Title: Hordeum vulgare A0A287HC63 (Nop domain-containing protein)

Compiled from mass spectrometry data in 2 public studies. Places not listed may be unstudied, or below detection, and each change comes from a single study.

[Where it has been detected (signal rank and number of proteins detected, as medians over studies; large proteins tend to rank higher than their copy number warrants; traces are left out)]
- root | #340 of 1900 (1 study)
- shoot | #370 of 1800 (1 study)
- root tip | #580 of 3900 (1 study)

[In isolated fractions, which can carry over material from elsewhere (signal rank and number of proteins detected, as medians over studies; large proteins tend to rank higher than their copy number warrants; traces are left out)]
- root tip, chromosomes | #740 of 3400 (1 study)